Protein content of laser-microdissected human thrombi from FFPE tissue (rows 1–330 of 2310)

Thrombi were identified in formalin-fixed, paraffin-embedded human tissue sections, isolated by laser-capture microdissection and analysed by label-free mass spectrometry. A thrombus is a clot made of a fibrin network that traps platelets, red blood cells and leukocytes. These human clots serve as a reference for comparison with thrombi from hibernating brown bears, which are protected from venous thromboembolism despite long immobility.

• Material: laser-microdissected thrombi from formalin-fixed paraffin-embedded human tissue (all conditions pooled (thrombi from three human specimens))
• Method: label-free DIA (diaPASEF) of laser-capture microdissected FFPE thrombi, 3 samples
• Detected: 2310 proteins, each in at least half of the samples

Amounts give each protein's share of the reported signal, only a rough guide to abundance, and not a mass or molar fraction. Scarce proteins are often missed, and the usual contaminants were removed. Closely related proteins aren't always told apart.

| gene | accession | description | abundance (ppm) | found in |
| --- | --- | --- | --- | --- |
| HBB | P68871 | Hemoglobin subunit beta | 66000 | 3/3 |
| HBA1 | P69905 | Hemoglobin subunit alpha | 53000 | 3/3 |
| HBD | P02042 | Hemoglobin subunit delta | 34000 | 3/3 |
| H2AX | P16104 | Histone H2AX | 27000 | 3/3 |
| ACTB | P60709 | Actin, cytoplasmic 1 | 23000 | 3/3 |
| FGG | P02679 | Fibrinogen gamma chain | 21000 | 3/3 |
| H2BC5 | P58876 | Histone H2B type 1-D | 20000 | 3/3 |
| DEFA1 | P59665 | Neutrophil defensin 1 | 20000 | 3/3 |
| IGHA1 | P01876 | Immunoglobulin heavy constant alpha 1 | 20000 | 3/3 |
| PRDX2 | P32119 | Peroxiredoxin-2 | 19000 | 3/3 |
| CA1 | P00915 | Carbonic anhydrase 1 | 19000 | 3/3 |
| FGA | P02671 | Fibrinogen alpha chain | 18000 | 3/3 |
| FGB | P02675 | Fibrinogen beta chain | 15000 | 3/3 |
| H3-7 | Q5TEC6 | Histone H3-7 | 14000 | 3/3 |
| ALB | P02768 | Albumin | 14000 | 3/3 |
| H4C1 | P62805 | Histone H4 | 12000 | 3/3 |
| HP | P00738 | Haptoglobin | 11000 | 3/3 |
| S100A8 | P05109 | Protein S100-A8 | 11000 | 3/3 |
| UBB/UBC/RPS27A/… | P0CG47 | Polyubiquitin-B | 9000 | 3/3 |
| IGK@ | Q6P5S8 | IGK@ protein | 8700 | 3/3 |
| PRDX1 | Q06830 | Peroxiredoxin-1 | 8200 | 3/3 |
| DKFZp686K03196 | Q6N095 | Ig-like domain-containing protein | 7700 | 3/3 |
| GAPD | Q5ZEY3 | Glyceraldehyde-3-phosphate dehydrogenase | 6800 | 3/3 |
| HBA2 | G3V1N2 | HCG1745306, isoform CRA_a | 6400 | 3/3 |
| IGHM | P01871 | Immunoglobulin heavy constant mu | 6300 | 3/3 |
| APOA1 | P02647 | Apolipoprotein A-I | 6300 | 3/3 |
| S100A9 | P06702 | Protein S100-A9 | 5700 | 3/3 |
| H1-2 | P16403 | Histone H1.2 | 5600 | 3/3 |
| TUBB | P07437 | Tubulin beta chain | 5400 | 3/3 |
| CAT | P04040 | Catalase | 5400 | 3/3 |
| S100A6 | P06703 | Protein S100-A6 | 5400 | 3/3 |
| MPO | P05164 | Myeloperoxidase | 5000 | 3/3 |
| MYH9 | P35579 | Myosin-9 | 4900 | 3/3 |
| SERPINA1 | P01009 | Alpha-1-antitrypsin | 4900 | 3/3 |
| PKM | P14618 | Pyruvate kinase PKM | 4500 | 3/3 |
| IGL@ | Q8N355 | IGL@ protein | 4400 | 3/3 |
| BLVRB | P30043 | Flavin reductase (NADPH) | 3800 | 3/3 |
| HSPA1A/HSPA1B | P0DMV8 | Heat shock 70 kDa protein 1A | 3700 | 3/3 |
| SLC4A1 | P02730 | Band 3 anion transport protein | 3600 | 3/3 |
| HSPA8 | P11142 | Heat shock cognate 71 kDa protein | 3300 | 3/3 |
| GAPDH | P04406 | Glyceraldehyde-3-phosphate dehydrogenase | 3300 | 3/3 |
| ELANE | P08246 | Neutrophil elastase | 3100 | 3/3 |
| TPM4 | P67936 | Tropomyosin alpha-4 chain | 3100 | 3/3 |
| YWHAZ | P63104 | 14-3-3 protein zeta/delta | 3000 | 3/3 |
| ANXA2 | P07355 | Annexin A2 | 2900 | 3/3 |
| IGHG2 | P01859 | Immunoglobulin heavy constant gamma 2 | 2900 | 3/3 |
| STOM | P27105 | Stomatin | 2900 | 3/3 |
| FLNA | P21333 | Filamin-A | 2800 | 3/3 |
| CA2 | P00918 | Carbonic anhydrase 2 | 2800 | 3/3 |
| PRDX6 | P30041 | Peroxiredoxin-6 | 2800 | 3/3 |
| HEL-213 | V9HW34 | Epididymis luminal protein 213 | 2700 | 3/3 |
| S100A4 | P26447 | Protein S100-A4 | 2700 | 3/3 |
| EEF1A1 | P68104 | Elongation factor 1-alpha 1 | 2600 | 3/3 |
| MYL6 | P60660 | Myosin light polypeptide 6 | 2600 | 3/3 |
| ALDOA | P04075 | Fructose-bisphosphate aldolase A | 2600 | 3/3 |
| SOD1 | P00441 | Superoxide dismutase [Cu-Zn] | 2600 | 3/3 |
| KRT19 | P08727 | Keratin, type I cytoskeletal 19 | 2600 | 3/3 |
| C3 | P01024 | Complement C3 | 2500 | 3/3 |
| ORM2 | P19652 | Alpha-1-acid glycoprotein 2 | 2400 | 3/3 |
| VIM | P08670 | Vimentin | 2400 | 3/3 |
| H3C1/H3-3A/H3-4/… | P68431 | Histone H3.1 | 2400 | 3/3 |
| IGHG3 | P01860 | Immunoglobulin heavy constant gamma 3 | 2400 | 3/3 |
| LTF | P02788 | Lactotransferrin | 2200 | 3/3 |
| LYZ | P61626 | Lysozyme C | 2200 | 3/3 |
| SPTB | P11277 | Spectrin beta chain, erythrocytic | 2200 | 3/3 |
| TUBA4A | P68366 | Tubulin alpha-4A chain | 2100 | 3/3 |
| H1-5 | P16401 | Histone H1.5 | 2100 | 3/3 |
| ENO2 | P09104 | Gamma-enolase | 2100 | 3/3 |
| CTSG | P08311 | Cathepsin G | 2100 | 3/3 |
| CYB5R3 | P00387 | NADH-cytochrome b5 reductase 3 | 2100 | 3/3 |
| VTN | P04004 | Vitronectin | 2100 | 3/3 |
| PPIA | P62937 | Peptidyl-prolyl cis-trans isomerase A | 2000 | 3/3 |
| SERPINA3 | P01011 | Alpha-1-antichymotrypsin | 2000 | 3/3 |
| PKLR | P30613 | Pyruvate kinase PKLR | 2000 | 3/3 |
| ADH1B | P00325 | All-trans-retinol dehydrogenase [NAD(+)] ADH1B | 2000 | 3/3 |
| VCL | P18206 | Vinculin | 1900 | 3/3 |
| ENO1 | P06733 | Alpha-enolase | 1800 | 3/3 |
| ANXA5 | P08758 | Annexin A5 | 1800 | 3/3 |
| PPBP | P02775 | Platelet basic protein | 1700 | 3/3 |
| C4BPA | P04003 | C4b-binding protein alpha chain | 1700 | 3/3 |
| SLC2A1 | P11166 | Solute carrier family 2, facilitated glucose transporter member 1 | 1700 | 3/3 |
| PFN1 | P07737 | Profilin-1 | 1700 | 3/3 |
| A2M | P01023 | Alpha-2-macroglobulin | 1700 | 3/3 |
| ALDH2 | P05091 | Aldehyde dehydrogenase, mitochondrial | 1600 | 3/3 |
| PGK1 | P00558 | Phosphoglycerate kinase 1 | 1600 | 3/3 |
| APOE | P02649 | Apolipoprotein E | 1600 | 3/3 |
| HBG1 | P69891 | Hemoglobin subunit gamma-1 | 1600 | 3/3 |
| TAGLN2 | P37802 | Transgelin-2 | 1500 | 3/3 |
| TF | P02787 | Serotransferrin | 1500 | 3/3 |
| HSPB1 | P04792 | Heat shock protein beta-1 | 1500 | 3/3 |
| TLN1 | Q9Y490 | Talin-1 | 1400 | 3/3 |
| ORM1 | P02763 | Alpha-1-acid glycoprotein 1 | 1400 | 3/3 |
| CFL1 | P23528 | Cofilin-1 | 1400 | 3/3 |
| GSN | P06396 | Gelsolin | 1400 | 3/3 |
| TPM3 | P06753 | Tropomyosin alpha-3 chain | 1400 | 3/3 |
| C4A | P0C0L4 | Complement C4-A | 1400 | 3/3 |
| ITGB3 | P05106 | Integrin beta-3 | 1400 | 3/3 |
| SAA1 | P0DJI8 | Serum amyloid A-1 protein | 1300 | 3/3 |
| EIF4A2 | Q14240 | Eukaryotic initiation factor 4A-II | 1300 | 3/3 |
| FTL | P02792 | Ferritin light chain | 1300 | 3/3 |
| SELENBP1 | Q13228 | Methanethiol oxidase | 1300 | 3/3 |
| DKFZp686J1372 | A0A087WWU8 | Tropomyosin alpha-3 chain | 1300 | 3/3 |
| IGKV4-1 | P06312 | Immunoglobulin kappa variable 4-1 | 1300 | 3/3 |
| SPTA1 | P02549 | Spectrin alpha chain, erythrocytic 1 | 1300 | 3/3 |
| C1QA | P02745 | Complement C1q subcomponent subunit A | 1300 | 3/3 |
| SERPING1 | P05155 | Plasma protease C1 inhibitor | 1300 | 3/3 |
| HSP90AA1 | P07900 | Heat shock protein HSP 90-alpha | 1300 | 3/3 |
| NME1 | P15531 | Nucleoside diphosphate kinase A | 1300 | 3/3 |
| EIF5A | P63241 | Eukaryotic translation initiation factor 5A-1 | 1300 | 3/3 |
| LDHB | P07195 | L-lactate dehydrogenase B chain | 1200 | 3/3 |
| MYL12B/MYL12A | O14950 | Myosin regulatory light chain 12B | 1200 | 3/3 |
| BPGM | P07738 | Bisphosphoglycerate mutase | 1200 | 3/3 |
| ACTN1 | P12814 | Alpha-actinin-1 | 1200 | 3/3 |
| FN1 | P02751 | Fibronectin | 1200 | 3/3 |
| JCHAIN | P01591 | Immunoglobulin J chain | 1200 | 3/3 |
| TPI1 | P60174 | Triosephosphate isomerase | 1200 | 3/3 |
| ACTN4 | O43707 | Alpha-actinin-4 | 1200 | 3/3 |
| ANXA1 | P04083 | Annexin A1 | 1100 | 3/3 |
| TKT | P29401 | Transketolase | 1100 | 3/3 |
| TRAP1 | Q12931 | Heat shock protein 75 kDa, mitochondrial | 1100 | 3/3 |
| PGD | P52209 | 6-phosphogluconate dehydrogenase, decarboxylating | 1100 | 3/3 |
| TXN | P10599 | Thioredoxin | 1100 | 3/3 |
| ITGA2B | P08514 | Integrin alpha-IIb | 1100 | 3/3 |
| HSP90AB1 | P08238 | Heat shock protein HSP 90-beta | 1100 | 3/3 |
| S100A11 | P31949 | Protein S100-A11 | 1100 | 3/3 |
| TMSB4X | P62328 | Thymosin beta-4 | 1100 | 3/3 |
| THBS1 | P07996 | Thrombospondin-1 | 1100 | 3/3 |
| PLG | P00747 | Plasminogen | 1100 | 3/3 |
| C1QB | P02746 | Complement C1q subcomponent subunit B | 1100 | 3/3 |
| TUBA1A | Q71U36 | Tubulin alpha-1A chain | 1100 | 3/3 |
| LMNA | P02545 | Prelamin-A/C | 1000 | 3/3 |
| CYB5A | P00167 | Cytochrome b5 | 1000 | 3/3 |
| CORO1A | P31146 | Coronin-1A | 1000 | 3/3 |
| IgH | A0A2U8J8C7 | Ig heavy chain variable region | 1000 | 3/3 |
| EZR | P15311 | Ezrin | 1000 | 3/3 |
| C1QC | P02747 | Complement C1q subcomponent subunit C | 1000 | 3/3 |
| IDH2 | P48735 | Isocitrate dehydrogenase [NADP], mitochondrial | 1000 | 3/3 |
| S100A10 | P60903 | Protein S100-A10 | 1000 | 3/3 |
| HNRNPA2B1 | P22626 | Heterogeneous nuclear ribonucleoproteins A2/B1 | 980 | 3/3 |
| ATP5F1B | P06576 | ATP synthase F(1) complex subunit beta, mitochondrial | 980 | 3/3 |
| ACTA2/ACTC1 | P62736 | Actin, aortic smooth muscle | 970 | 3/3 |
| ATP5F1A | P25705 | ATP synthase F(1) complex subunit alpha, mitochondrial | 970 | 3/3 |
| A0A5C2GMJ4 | A0A5C2GMJ4 | IG c340_heavy_IGHV3-15_IGHD3-9_IGHJ3 | 970 | 3/3 |
| VCP | P55072 | Transitional endoplasmic reticulum ATPase | 940 | 3/3 |
| F13A1 | P00488 | Coagulation factor XIII A chain | 940 | 3/3 |
| HSPA5 | P11021 | Endoplasmic reticulum chaperone BiP | 930 | 3/3 |
| IGHG4 | P01861 | Immunoglobulin heavy constant gamma 4 | 930 | 3/3 |
| PDIA3 | P30101 | Protein disulfide-isomerase A3 | 910 | 3/3 |
| APOB | P04114 | Apolipoprotein B-100 | 900 | 3/3 |
| GSTA2 | P09210 | Glutathione S-transferase A2 | 900 | 3/3 |
| CFH | P08603 | Complement factor H | 900 | 3/3 |
| A0A5C2G1P8 | A0A5C2G1P8 | IGL c263_light_IGKV3-20_IGKJ1 | 900 | 3/3 |
| RAP1B | P61224 | Ras-related protein Rap-1b | 880 | 3/3 |
| GMPR | P36959 | GMP reductase 1 | 880 | 3/3 |
| H1-0 | P07305 | Histone H1.0 | 870 | 3/3 |
| CANX | P27824 | Calnexin | 860 | 3/3 |
| YWHAG | P61981 | 14-3-3 protein gamma | 840 | 3/3 |
| H2AC11/H2AC7/H2AC20/… | P0C0S8 | Histone H2A type 1 | 840 | 3/3 |
| HSP90B1 | P14625 | Endoplasmin | 840 | 3/3 |
| ANK1 | P16157 | Ankyrin-1 | 820 | 3/3 |
| HMGB1 | P09429 | High mobility group protein B1 | 820 | 3/3 |
| CLU | P10909 | Clusterin | 820 | 3/3 |
| LDHA | P00338 | L-lactate dehydrogenase A chain | 810 | 3/3 |
| ACTR3 | P61158 | Actin-related protein 3 | 810 | 3/3 |
| ALAD | P13716 | Delta-aminolevulinic acid dehydratase | 800 | 3/3 |
| CLIC1 | O00299 | Chloride intracellular channel protein 1 | 800 | 3/3 |
| S100A12 | P80511 | Protein S100-A12 | 800 | 3/3 |
| IGKV2D-29/IGKV2D-26/IGKV2-29 | A0A075B6S2 | Immunoglobulin kappa variable 2D-29 | 800 | 3/3 |
| CBR1 | P16152 | Carbonyl reductase [NADPH] 1 | 790 | 3/3 |
| MSN | P26038 | Moesin | 790 | 3/3 |
| ARPC3 | O15145 | Actin-related protein 2/3 complex subunit 3 | 780 | 3/3 |
| P4HB | P07237 | Protein disulfide-isomerase | 780 | 3/3 |
| IGHV3-72 | A0A0B4J1Y9 | Immunoglobulin heavy variable 3-72 | 770 | 3/3 |
| MACROH2A1 | O75367 | Core histone macro-H2A.1 | 770 | 3/3 |
| VWF | P04275 | von Willebrand factor | 760 | 3/3 |
| SRI | P30626 | Sorcin | 760 | 3/3 |
| GSTO1 | P78417 | Glutathione S-transferase omega-1 | 760 | 3/3 |
| CAPN1 | P07384 | Calpain-1 catalytic subunit | 750 | 3/3 |
| GP1BB | P13224 | Platelet glycoprotein Ib beta chain | 750 | 3/3 |
| WDR1 | O75083 | WD repeat-containing protein 1 | 740 | 3/3 |
| ACT | Q562S2 | Actin-like protein | 740 | 3/3 |
| LGALS3 | P17931 | Galectin-3 | 730 | 3/3 |
| PNP | P00491 | Purine nucleoside phosphorylase | 710 | 3/3 |
| SERPINC1 | P01008 | Antithrombin-III | 710 | 3/3 |
| CAV1 | Q03135 | Caveolin-1 | 710 | 3/3 |
| IGHV5-51 | A0A0C4DH38 | Immunoglobulin heavy variable 5-51 | 700 | 3/3 |
| LGALS1 | P09382 | Galectin-1 | 700 | 3/3 |
| CCT8 | P50990 | T-complex protein 1 subunit theta | 690 | 3/3 |
| HSPE1 | P61604 | 10 kDa heat shock protein, mitochondrial | 690 | 3/3 |
| CRP | P02741 | C-reactive protein | 690 | 3/3 |
| TPM1 | P09493 | Tropomyosin alpha-1 chain | 690 | 3/3 |
| ALOX5AP | P20292 | Arachidonate 5-lipoxygenase-activating protein | 680 | 3/3 |
| CTSD | P07339 | Cathepsin D | 680 | 3/3 |
| SFTPA2/SFTPA1 | Q8IWL1 | Pulmonary surfactant-associated protein A2 | 680 | 3/3 |
| TUBB4B | P68371 | Tubulin beta-4B chain | 670 | 3/3 |
| H2AZ1/H2AZ2 | P0C0S5 | Histone H2A.Z | 670 | 3/3 |
| DDT | P30046 | D-dopachrome decarboxylase | 670 | 3/3 |
| CALM1/CALM2/CALM3 | P0DP23 | Calmodulin-1 | 660 | 3/3 |
| FTH1 | P02794 | Ferritin heavy chain | 660 | 3/3 |
| GSTP1 | P09211 | Glutathione S-transferase P | 660 | 3/3 |
| AK1 | P00568 | Adenylate kinase isoenzyme 1 | 660 | 3/3 |
| FABP5 | Q01469 | Fatty acid-binding protein 5 | 660 | 3/3 |
| ARHGDIB | P52566 | Rho GDP-dissociation inhibitor 2 | 650 | 3/3 |
| SLC25A6 | P12236 | ADP/ATP translocase 3 | 640 | 3/3 |
| C1R | P00736 | Complement C1r subcomponent | 640 | 3/3 |
| MPST | P25325 | 3-mercaptopyruvate sulfurtransferase | 640 | 3/3 |
| IGKV3D-20 | A0A0C4DH25 | Immunoglobulin kappa variable 3D-20 | 640 | 3/3 |
| PEBP1 | P30086 | Phosphatidylethanolamine-binding protein 1 | 630 | 3/3 |
| MDH1 | P40925 | Malate dehydrogenase, cytoplasmic | 630 | 3/3 |
| ANXA3 | P12429 | Annexin A3 | 630 | 3/3 |
| PLS3 | P13797 | Plastin-3 | 620 | 3/3 |
| HAGH | Q16775 | Hydroxyacylglutathione hydrolase, mitochondrial | 620 | 3/3 |
| CALR | P27797 | Calreticulin | 620 | 3/3 |
| RAN | P62826 | GTP-binding nuclear protein Ran | 620 | 3/3 |
| EPHX1 | P07099 | Epoxide hydrolase 1 | 620 | 3/3 |
| SYNE1 | Q8NF91 | Nesprin-1 | 620 | 3/3 |
| B3KY79 | B3KY79 | cDNA FLJ46620 fis, clone TLUNG2000654, highly similar to Keratin, type II cytoskeletal 7 | 610 | 3/3 |
| H2BC11 | P06899 | Histone H2B type 1-J | 610 | 3/3 |
| HNRNPA1 | P09651 | Heterogeneous nuclear ribonucleoprotein A1 | 610 | 3/3 |
| GDI2 | P50395 | Rab GDP dissociation inhibitor beta | 610 | 3/3 |
| MIF | P14174 | Macrophage migration inhibitory factor | 600 | 3/3 |
| S100P | P25815 | Protein S100-P | 600 | 3/3 |
| RSU1 | Q15404 | Ras suppressor protein 1 | 590 | 3/3 |
| GCA | P28676 | Grancalcin | 590 | 3/3 |
| PARVB | Q9HBI1 | Beta-parvin | 590 | 3/3 |
| RPS9 | P46781 | Small ribosomal subunit protein uS4 | 570 | 3/3 |
| APOH | P02749 | Beta-2-glycoprotein 1 | 570 | 3/3 |
| CA3 | P07451 | Carbonic anhydrase 3 | 570 | 3/3 |
| KRT18 | P05783 | Keratin, type I cytoskeletal 18 | 560 | 3/3 |
| DMTN | Q08495 | Dematin | 550 | 3/3 |
| APOA4 | P06727 | Apolipoprotein A-IV | 550 | 3/3 |
| NNMT | P40261 | Nicotinamide N-methyltransferase | 540 | 3/3 |
| DKFZp686L11144 | B7ZLE5 | Fibronectin 1, isoform CRA_n | 540 | 3/3 |
| PARK7 | Q99497 | Parkinson disease protein 7 | 540 | 3/3 |
| ESD | P10768 | S-formylglutathione hydrolase | 540 | 3/3 |
| YWHAB | P31946 | 14-3-3 protein beta/alpha | 530 | 3/3 |
| CTSB | P07858 | Cathepsin B | 520 | 3/3 |
| LCP1 | P13796 | Plastin-2 | 520 | 3/3 |
| SLC2A3/SLC2A14 | P11169 | Solute carrier family 2, facilitated glucose transporter member 3 | 520 | 3/3 |
| GNB1 | P62873 | Guanine nucleotide-binding protein G(I)/G(S)/G(T) subunit beta-1 | 520 | 3/3 |
| EPB42 | P16452 | Protein 4.2 | 510 | 3/3 |
| HEL-S-51 | V9HWI6 | Epididymis secretory protein Li 51 | 510 | 3/3 |
| COL1A1 | P02452 | Collagen alpha-1(I) chain | 510 | 3/3 |
| ADH4 | P08319 | All-trans-retinol dehydrogenase [NAD(+)] ADH4 | 510 | 2/3 |
| EPB41 | P11171 | Protein 4.1 | 500 | 3/3 |
| HNRNPH1 | P31943 | Heterogeneous nuclear ribonucleoprotein H | 500 | 3/3 |
| B2M | P61769 | Beta-2-microglobulin | 500 | 3/3 |
| PRTN3 | P24158 | Myeloblastin | 490 | 3/3 |
| APCS | P02743 | Serum amyloid P-component | 480 | 3/3 |
| SH3BGRL3 | Q9H299 | SH3 domain-binding glutamic acid-rich-like protein 3 | 480 | 3/3 |
| ARPC4 | P59998 | Actin-related protein 2/3 complex subunit 4 | 480 | 3/3 |
| C5 | P01031 | Complement C5 | 480 | 3/3 |
| CAVIN1 | Q6NZI2 | Caveolae-associated protein 1 | 480 | 3/3 |
| EHD2 | Q9NZN4 | EH domain-containing protein 2 | 480 | 3/3 |
| SNCA | P37840 | Alpha-synuclein | 470 | 3/3 |
| CAP1 | Q01518 | Adenylyl cyclase-associated protein 1 | 470 | 3/3 |
| MNDA | P41218 | Myeloid cell nuclear differentiation antigen | 470 | 3/3 |
| KNG1 | P01042 | Kininogen-1 | 470 | 3/3 |
| LIMS1 | P48059 | LIM and senescent cell antigen-like-containing domain protein 1 | 470 | 3/3 |
| FBLN1 | P23142 | Fibulin-1 | 470 | 3/3 |
| PDLIM1 | O00151 | PDZ and LIM domain protein 1 | 470 | 3/3 |
| ANXA7 | P20073 | Annexin A7 | 470 | 3/3 |
| GNA13 | Q14344 | Guanine nucleotide-binding protein subunit alpha-13 | 460 | 3/3 |
| DYNLL1 | P63167 | Dynein light chain 1, cytoplasmic | 460 | 3/3 |
| CAPNS1 | P04632 | Calpain small subunit 1 | 460 | 3/3 |
| CD5L | O43866 | CD5 antigen-like | 460 | 3/3 |
| APOD | P05090 | Apolipoprotein D | 460 | 3/3 |
| GPI | P06744 | Glucose-6-phosphate isomerase | 460 | 3/3 |
| ITIH4 | Q14624 | Inter-alpha-trypsin inhibitor heavy chain H4 | 450 | 3/3 |
| PSME1 | Q06323 | Proteasome activator complex subunit 1 | 450 | 3/3 |
| TCP1 | P17987 | T-complex protein 1 subunit alpha | 450 | 3/3 |
| AKR1A1 | P14550 | Aldo-keto reductase family 1 member A1 | 450 | 3/3 |
| ASS1 | P00966 | Argininosuccinate synthase | 450 | 3/3 |
| CLTC | Q00610 | Clathrin heavy chain 1 | 450 | 3/3 |
| SULT1A1 | P50225 | Sulfotransferase 1A1 | 450 | 3/3 |
| DPYSL2 | Q16555 | Dihydropyrimidinase-related protein 2 | 440 | 3/3 |
| CP | P00450 | Ceruloplasmin | 440 | 3/3 |
| MMP9 | P14780 | Matrix metalloproteinase-9 | 430 | 3/3 |
| PCBP1 | Q15365 | Poly(rC)-binding protein 1 | 420 | 3/3 |
| UBE2L3 | P68036 | Ubiquitin-conjugating enzyme E2 L3 | 420 | 3/3 |
| GSR | P00390 | Glutathione reductase, mitochondrial | 420 | 3/3 |
| H1-4 | P10412 | Histone H1.4 | 420 | 3/3 |
| APOA2 | P02652 | Apolipoprotein A-II | 420 | 3/3 |
| EHD1 | Q9H4M9 | EH domain-containing protein 1 | 420 | 3/3 |
| APRT | P07741 | Adenine phosphoribosyltransferase | 420 | 3/3 |
| PSMC4 | P43686 | 26S proteasome regulatory subunit 6B | 420 | 3/3 |
| NAPSA | O96009 | Napsin-A | 420 | 3/3 |
| ACP1 | P24666 | Low molecular weight phosphotyrosine protein phosphatase | 410 | 3/3 |
| RAC2 | P15153 | Ras-related C3 botulinum toxin substrate 2 | 410 | 3/3 |
| CAPZA1 | P52907 | F-actin-capping protein subunit alpha-1 | 400 | 3/3 |
| GANAB | Q14697 | Neutral alpha-glucosidase AB | 400 | 3/3 |
| APEH | P13798 | Acylamino-acid-releasing enzyme | 400 | 3/3 |
| LRG1 | P02750 | Leucine-rich alpha-2-glycoprotein | 400 | 3/3 |
| PYGL | P06737 | Glycogen phosphorylase, liver form | 400 | 3/3 |
| PLEK | P08567 | Pleckstrin | 400 | 3/3 |
| CAMP | P49913 | Cathelicidin antimicrobial peptide | 400 | 3/3 |
| AGR2 | O95994 | Anterior gradient protein 2 homolog | 390 | 3/3 |
| EEF2 | P13639 | Elongation factor 2 | 390 | 3/3 |
| A0A5C2G5F4 | A0A5C2G5F4 | IGL c2837_light_IGLV3-25_IGLJ2 | 390 | 3/3 |
| FERMT3 | Q86UX7 | Fermitin family homolog 3 | 390 | 3/3 |
| PRPS1 | P60891 | Ribose-phosphate pyrophosphokinase 1 | 390 | 3/3 |
| MYL9 | P24844 | Myosin regulatory light polypeptide 9 | 390 | 3/3 |
| GP1BA | P07359 | Platelet glycoprotein Ib alpha chain | 390 | 3/3 |
| TBCA | O75347 | Tubulin-specific chaperone A | 390 | 3/3 |
| C4BPB | P20851 | C4b-binding protein beta chain | 390 | 3/3 |
| YWHAE | P62258 | 14-3-3 protein epsilon | 390 | 3/3 |
| SOD2 | P04179 | Superoxide dismutase [Mn], mitochondrial | 390 | 3/3 |
| PSMA3 | P25788 | Proteasome subunit alpha type-3 | 390 | 3/3 |
| A0A5C2FWS8 | A0A5C2FWS8 | IGL c365_light_IGKV1D-39_IGKJ2 | 380 | 3/3 |
| HNRNPK | P61978 | Heterogeneous nuclear ribonucleoprotein K | 380 | 3/3 |
| RHOA | P61586 | Transforming protein RhoA | 380 | 3/3 |
| AMY1A | P04745 | Alpha-amylase 1 | 380 | 3/3 |
| MYH14 | Q7Z406 | Myosin-14 | 380 | 3/3 |
| ALDOB | P05062 | Fructose-bisphosphate aldolase B | 380 | 3/3 |
| HNRNPU | Q00839 | Heterogeneous nuclear ribonucleoprotein U | 380 | 3/3 |
| CFB | P00751 | Complement factor B | 380 | 3/3 |
| C9 | P02748 | Complement component C9 | 380 | 3/3 |
| TALDO1 | P37837 | Transaldolase | 380 | 3/3 |
| TPSB2/TPSAB1 | P20231 | Tryptase beta-2 | 380 | 3/3 |
| ILK | Q13418 | Scaffold protein ILK | 370 | 3/3 |
| STIP1 | P31948 | Stress-induced-phosphoprotein 1 | 370 | 3/3 |
| TPT1 | P13693 | Translationally-controlled tumor protein | 370 | 3/3 |
| ADH1C | P00326 | Alcohol dehydrogenase 1C | 370 | 3/3 |
| KRT7 | P08729 | Keratin, type II cytoskeletal 7 | 370 | 3/3 |
| HINT1 | P49773 | Adenosine 5'-monophosphoramidase HINT1 | 370 | 3/3 |
| ACAT1 | P24752 | Acetyl-CoA acetyltransferase, mitochondrial | 360 | 3/3 |
| RAB11B | Q15907 | Ras-related protein Rab-11B | 360 | 3/3 |
| CES1 | P23141 | Liver carboxylesterase 1 | 360 | 3/3 |
| HSPD1 | P10809 | 60 kDa heat shock protein, mitochondrial | 360 | 3/3 |
| HPX | P02790 | Hemopexin | 360 | 3/3 |

Hemoglobin chains and the three fibrinogen chains are among the most abundant proteins, as expected for a fibrin clot rich in red cells. Neutrophil granule proteins such as defensin 1, myeloperoxidase, neutrophil elastase and S100-A8/A9 are prominent, pointing to trapped neutrophils, and histones are also abundant. Immunoglobulins and albumin come from plasma caught in the clot, and the tissue surrounding each thrombus may contribute some proteins.